Gallus gallus MIA3 SH3 domain-containing protein

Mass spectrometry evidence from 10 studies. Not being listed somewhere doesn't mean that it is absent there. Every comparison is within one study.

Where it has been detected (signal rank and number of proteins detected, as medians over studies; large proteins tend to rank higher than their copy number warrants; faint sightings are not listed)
  embryonic fibroblasts; no. 280 of 2300 (1 study)
  bursa of Fabricius (Gallus gallus with Reticuloendotheliosis virus); no. 780 of 5600 (1 study)
  DT40 cells; no. 1400 of 6100 (1 study)
  chondrogenic micromass culture; no. 1700 of 5900 (1 study)
  liver; no. 1400 of 3300 (2 studies, 710 to 2100)
  midbrain; no. 2400 of 5800 (1 study)
  brain; no. 2900 of 6300 (1 study)

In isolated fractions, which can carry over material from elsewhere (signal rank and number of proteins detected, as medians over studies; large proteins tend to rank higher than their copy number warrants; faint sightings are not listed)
  DT40 cells, chromatin; no. 1100 of 4200 (1 study)

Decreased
  day 15 vs day 1 of chondrogenic culture, in chondrogenic micromass cultures from chicken embryonic limb bud chondroprogenitor cells: 1.7× (n=3)
  day 6 vs day 1 of chondrogenic culture, in chondrogenic micromass cultures from chicken embryonic limb bud chondroprogenitor cells: 2.1× (n=3)

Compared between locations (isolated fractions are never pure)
  migrasomes (collagen) vs cell body, in Gallus gallus embryo cells: 2.3× higher (n=3)